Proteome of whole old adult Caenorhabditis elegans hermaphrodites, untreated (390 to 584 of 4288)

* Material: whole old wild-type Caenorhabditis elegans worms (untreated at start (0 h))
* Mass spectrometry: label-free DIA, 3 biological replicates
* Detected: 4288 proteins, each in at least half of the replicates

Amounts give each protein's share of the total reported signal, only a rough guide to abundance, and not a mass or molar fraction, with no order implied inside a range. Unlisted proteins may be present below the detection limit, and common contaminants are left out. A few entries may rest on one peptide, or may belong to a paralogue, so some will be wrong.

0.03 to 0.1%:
* AC3.5, Aminopeptidase-like protein AC3.5
* acaa-2, 3-ketoacyl-CoA thiolase, mitochondrial
* acbp-1, Acyl-CoA-binding protein homolog 1
* acdh-3, Short/branched chain specific acyl-CoA dehydrogenase, mitochondrial
* acdh-7, Medium-chain specific acyl-CoA dehydrogenase, mitochondrial
* adss-1, Adenylosuccinate synthetase
* arf-5, ADP-ribosylation factor
* asg-2, Probable ATP synthase subunit g 2, mitochondrial
* B0495.7, Putative endoplasmic reticulum metallopeptidase 1-A
* baf-1, Barrier-to-autointegration factor 1
* C10G8.4, TIL domain-containing protein
* C14F11.4, AIP3 domain-containing protein
* C15H9.9, Protein sleepless
* C23G10.2, RutC family protein C23G10.2
* C32D5.8, protein-disulfide reductase
* C54D10.5, G-protein coupled receptors family 1 profile domain-containing protein
* cbd-1, Chitin-binding domain protein cbd-1
* cct-8, T-complex protein 1 subunit theta
* CELE_F55B11.2, DUF19 domain-containing protein
* CELE_F55B11.3, DUF19 domain-containing protein
* CELE_R05H5.3, protein-disulfide reductase
* CELE_R07E4.3, Cytochrome b-c1 complex subunit 8
* CELE_T05E12.3, BTB domain-containing protein
* CELE_T12D8.5, Secreted protein
* CELE_Y105C5B.5, DUF4440 domain-containing protein
* CELE_Y37D8A.19, Secreted protein
* CELE_Y43F8B.1, Prion-like-(Q/N-rich)-domain-bearing protein
* CELE_Y53H1B.2, Slit-like 3 protein
* CELE_ZK856.7, Secreted protein
* chdp-1, Calponin homology domain-containing protein
* cht-1, Probable endochitinase
* clec-87, C-type lectin domain-containing protein 87
* clic-1, Clathrin light chain
* clik-3, CaLponIn-liKe proteins
* cpg-2, Chondroitin proteoglycan-2
* cpn-1, CPN-1
* cri-3, Conserved regulator of innate immunity protein 3
* ctl-1, Catalase-2
* cyc-1, Cytochrome c domain-containing protein
* dars-1, Aspartate--tRNA ligase, cytoplasmic
* dhs-3, Protein dhs-3
* dlst-1, Dihydrolipoyllysine-residue succinyltransferase component of 2-oxoglutarate dehydrogenase complex, mitochondrial
* dnj-27, DnaJ homolog subfamily C member 10
* dpy-4, Nematode cuticle collagen N-terminal domain-containing protein
* ech-1.2, Trifunctional enzyme subunit alpha, mitochondrial
* etfb-1, Electron transfer flavoprotein subunit beta
* fib-1, rRNA 2'-O-methyltransferase fibrillarin
* fipr-21, FIP (Fungus-Induced Protein) Related
* fkb-6, peptidylprolyl isomerase
* fum-1, Probable fumarate hydratase, mitochondrial
* gad-3, Probable aldehyde oxidase gad-3
* gldc-1, Glycine cleavage system P protein
* gpdh-2, Probable glycerol-3-phosphate dehydrogenase 2
* gpi-1, Glucose-6-phosphate isomerase
* gpx-2, Glutathione peroxidase 2
* gpx-5, Glutathione peroxidase
* gst-1, Glutathione S-transferase P
* gst-7, Probable glutathione S-transferase 7
* hadb-1, Probable 3-ketoacyl-CoA thiolase
* haf-6, Mitochondrial potassium channel ATP-binding subunit
* hel-1, Spliceosome RNA helicase DDX39B homolog
* his-2, Histone H3
* hrpa-1, Heterogeneous nuclear ribonucleoprotein A1
* hrpr-1, RRM domain-containing protein
* hsp-4, Endoplasmic reticulum chaperone BiP homolog
* ife-3, Eukaryotic translation initiation factor 4E-3
* imb-3, Importin N-terminal domain-containing protein
* kin-2, cAMP-dependent protein kinase regulatory subunit
* let-805, Fibronectin type-III domain-containing protein
* let-92, Serine/threonine-protein phosphatase 2A catalytic subunit
* lgmn-1, legumain
* lin-53, Probable histone-binding protein lin-53
* lmp-1, LAMP family protein lmp-1
* lys-1, Lysozyme-like protein 1
* mig-6, Papilin
* mlc-2, Myosin regulatory light chain 2
* mlc-4, Myosin regulatory light chain
* msp-19/msp-33/msp-55/…, Major sperm protein 19/31/40/45/50/51/53/59/61/65/81/113/142
* myo-2, Myosin-2
* myo-3, Myosin-3
* nars-1, Asparagine--tRNA ligase, cytoplasmic
* ndua-7, NADH dehydrogenase [ubiquinone] 1 alpha subcomplex subunit 7
* nhr-212, Nuclear Hormone Receptor family
* nlp-31/nlp-29/nlp-28, Neuropeptide-like protein 31
* ola-1, Obg-like ATPase 1
* pab-1, Polyadenylate-binding protein
* pab-2, Polyadenylate-binding protein
* pam-1, Puromycin-sensitive aminopeptidase
* pas-1, Proteasome subunit alpha type-6
* pas-3, Proteasome subunit alpha type-4
* pas-5, Proteasome subunit alpha type-5
* pas-6, Proteasome subunit alpha type-1
* pas-7, Proteasome subunit alpha type-3
* pat-10, EF-hand domain-containing protein
* pat-12, Protein pat-12
* pbs-1, Proteasome subunit beta
* pbs-5, Proteasome subunit pbs-5
* pcca-1, Propionyl-CoA carboxylase alpha chain, mitochondrial
* plin-1, Perilipin-1 homolog
* ppfr-1, Serine/threonine-protein phosphatase 4 regulatory subunit 1
* pqn-52, DUF1080 domain-containing protein
* pqn-59, Prion-like (glutamine/asparagine-rich) domain bearing protein pqn-59
* R05D3.6, Putative ATP synthase subunit epsilon, mitochondrial
* rab-11.1, Ras-related protein rab-11.1
* ret-1, Reticulon-like protein
* rmd-2, TPR_REGION domain-containing protein
* rnr-1, Ribonucleoside-diphosphate reductase large subunit
* rpl-13, Large ribosomal subunit protein eL13
* rpl-29, 60S ribosomal protein L29
* rpn-11, 26S proteasome non-ATPase regulatory subunit 14
* rps-29, Small ribosomal subunit protein uS14
* rps-5, Small ribosomal subunit protein uS7
* scl-2, SCP domain-containing protein
* sgt-1, SGTA homodimerisation domain-containing protein
* spc-1, Spectrin alpha chain
* spp-5, Saposin B-type domain-containing protein
* sqd-1, RRM domain-containing protein
* srlf-31, SXP/RAL-2 family protein Ani s 5-like cation-binding domain-containing protein
* srp-7, Serine or cysteine protease inhibitor
* ssb-1, Lupus La protein
* suca-1, Succinate--CoA ligase [ADP-forming] subunit beta, mitochondrial
* T28D9.1, Uncharacterized protein T28D9.1
* tag-18, Uncharacterized protein
* tcc-1, Ribosome-binding protein 1
* thn-2, Pathogenesis-related protein 5-like
* ttr-35, Transthyretin-like family protein
* ttr-44, Transthyretin-like family protein
* ttr-59, Transthyretin-like family protein
* uba-1, E1 ubiquitin-activating enzyme
* ubql-1, Ubiquilin
* ubxn-1, UBX domain-containing protein 1
* uev-1, Ubiquitin-conjugating enzyme E2 variant 1
* vab-10, Spectrin beta chain
* vgln-1, K Homology domain-containing protein
* vpr-1, Major sperm protein
* Y48A6B.3, Putative H/ACA ribonucleoprotein complex subunit 2-like protein
* ZC434.8, Probable arginine kinase ZC434.8
* ZK632.9, Uncharacterized protein ZK632.9

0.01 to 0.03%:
* aars-2, Alanine--tRNA ligase, cytoplasmic
* atx-2, Sm domain-containing protein
* C02D5.4, Glutathione S-transferase omega
* cct-2, T-complex protein 1 subunit beta
* CELE_F54F7.3, DUF19 domain-containing protein
* CELE_R04F11.2, ATP synthase F(0) complex subunit e, mitochondrial
* CELE_T07C4.3, ANK_REP_REGION domain-containing protein
* CELE_Y47G6A.15, DUF148 domain-containing protein
* CELE_ZK1307.8, Glucosidase 2 subunit beta
* cest-5.2, Carboxylesterase type B domain-containing protein
* cey-3, CSD domain-containing protein
* chch-3, MICOS complex subunit MIC19
* cpn-4, Calponin-homology (CH) domain-containing protein
* cysl-3, Cysteine synthase 3
* dpy-30, Dosage compensation protein dpy-30
* dut-1, dUTP diphosphatase
* eif-3.j, Eukaryotic translation initiation factor 3 30 kDa subunit
* exc-15, NADP-dependent oxidoreductase domain-containing protein
* F09B12.3, Putative phospholipase B-like 2
* fbp-1, Fructose-1,6-bisphosphatase isozyme 2
* fkb-1, peptidylprolyl isomerase
* ftn-2, Ferritin
* glp-4, Valine--tRNA ligase
* grd-5, Ground-like domain-containing protein
* hach-1, 3-hydroxyisobutyryl-CoA hydrolase, mitochondrial
* hmg-11, HMG
* hpo-18, ATP synthase subunit epsilon, mitochondrial
* hrg-11.2, C-type LECtin
* hsp-110, Heat shock protein 110
* ilys-3, Invertebrate-type lysozyme 3
* ipgm-1, 2,3-bisphosphoglycerate-independent phosphoglycerate mutase
* let-70, Ubiquitin-conjugating enzyme E2 2
* lys-7, Lysozyme-like protein 7
* mif-2, MIF-like protein mif-2
* ndub-8, NADH dehydrogenase [ubiquinone] 1 beta subcomplex subunit 8, mitochondrial
* nmy-1, Myosin-11
* pbs-2, Proteasome subunit beta
* pbs-7, Proteasome subunit beta
* pdha-1, Probable pyruvate dehydrogenase E1 component subunit alpha, mitochondrial
* pgl-3, Guanyl-specific ribonuclease pgl-3
* sams-1, Probable S-adenosylmethionine synthase 1
* sgo-1, Shugoshin
* sod-2, Superoxide dismutase [Mn] 1, mitochondrial
* sod-3, Superoxide dismutase [Mn] 2, mitochondrial
* taco-1, Transcriptional regulatory protein
* tars-1, Threonine--tRNA ligase, cytoplasmic
* ttr-24, TransThyretin-Related family domain
* ttr-31, Transthyretin-like family protein
* ttr-36, Transthyretin-like family protein
* ttx-7, Inositol monophosphatase ttx-7
* tufm-1, Elongation factor Tu, mitochondrial
* ubc-9, SUMO-conjugating enzyme UBC9
* ubh-3, Ubiquitin carboxyl-terminal hydrolase
* vha-11, V-type proton ATPase subunit C
* vha-14, V-type proton ATPase subunit D
* vha-19, V-type proton ATPase subunit S1
* vha-5, V-type proton ATPase 116 kDa subunit a 2